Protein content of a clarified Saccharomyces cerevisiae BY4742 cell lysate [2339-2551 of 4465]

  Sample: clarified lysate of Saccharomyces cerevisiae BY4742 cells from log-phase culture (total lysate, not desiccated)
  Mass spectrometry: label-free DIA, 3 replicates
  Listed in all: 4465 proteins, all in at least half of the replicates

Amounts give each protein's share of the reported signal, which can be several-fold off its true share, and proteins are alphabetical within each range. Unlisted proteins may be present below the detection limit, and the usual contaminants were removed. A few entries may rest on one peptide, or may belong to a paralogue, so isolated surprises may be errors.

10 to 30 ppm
  AAC1
  ABF1
  ABZ2
  ADA2
  ADI1
  AIM3
  AIR2
  ALG13
  ALG9
  ALY1
  ALY2
  APT2
  ARF3
  ARG5,6
  ATG1
  ATG18
  ATX1
  BDP1
  BET5
  BMT6
  BOL3
  BOS1
  BUD14
  BUD32
  CFT2
  CGR1
  CIA1
  CIN2
  CMR1
  COG4
  COG6
  COQ6
  COQ8
  COT1
  CPD1
  CSE2
  CTI6
  CTS1
  CYK3
  DAD1
  DCG1
  DGK1
  DLS1
  DMA2
  DRN1
  DRS2
  DUN1
  DUO1
  ELO3
  ELP4
  ERG5
  ERP4
  EXP1
  FET5
  FMP27
  FMP42
  GCN2
  GEA1
  GPM2
  GRS2
  HBN1
  HDA2
  HNT2
  HRD3
  HSK3
  HUL5
  ICP55
  IKS1
  IMO32
  IRC5
  KIN1
  KIN28
  LDB19
  MCD1
  MDS3
  MED1
  MED4
  MED8
  MET13
  MHR1
  MIG1
  MIX14
  MKS1
  MLF3
  MMS1
  MNN1
  MOD5
  MPD2
  MPE1
  MRP51
  MRPL1
  MRPL13
  MRPL22
  MRPL25
  MRPL33
  MRPL35
  MRPS17
  MRPS9
  MSB1
  MSN2
  MTC5
  MUD2
  NAS2
  NAT3
  NBR9
  NOC4
  NRK1
  NUP100
  NUP145
  NUP84
  OSH3
  PCL6
  PDC2
  PDR12
  PDS5
  PEX5
  PIH1
  PKH1
  PMT2
  PMT6
  PNG1
  POA1
  POP5
  PRK1
  PRP11
  PRP28
  PRP40
  PSH1
  PSK1
  PST1
  PXP2
  PXR1
  RAD50
  RAD52
  RAV1
  RCF2
  RGA2
  RHO4
  RHO5
  RIB2
  RKM2
  RNR3
  ROM2
  ROT2
  ROX3
  RQC1
  RRD2
  RSC3
  RSM18
  RSM25
  RTC5
  SAC1
  SBE22
  SDT1
  SEC66
  SHE10
  SHE3
  SIF2
  SIM1
  SKG1
  SKY1
  SMD3
  SNU23
  SNU71
  SOK1
  SPC25
  SPT2
  SPT7
  SSL1
  SSM4
  STB1
  STB3
  SVP26
  SWD1
  TAF1
  TAH11
  TAO3
  TBF1
  TDA2
  TFC1
  TOD6
  TOM20
  TOP1
  TPK1
  TRI1
  TRM12
  TRZ1
  TUB4
  TY1A-PR3
  UBC7
  UBP8
  UTH1
  VPS52
  YAK1
  YBR062C
  YBR096W
  YBR242W
  YDL012C
  YDR239C
  YDR391C
  YHR138C
  YIL002W-A
  YIP1
  YKR070W
  YKU80
  YML096W
  YML108W
  YML119W
  YMR102C
  YPK3
  YPR114W
  ZDS1
  ZRC1